## Valyl-phenylalanine

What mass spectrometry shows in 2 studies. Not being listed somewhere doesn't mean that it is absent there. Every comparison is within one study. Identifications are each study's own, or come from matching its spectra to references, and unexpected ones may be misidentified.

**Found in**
• mother bulb (Corydalis yanhusuo) — 1 study
• son bulb (Corydalis yanhusuo) — 1 study
• fruit (Eriobotrya japonica) — 1 study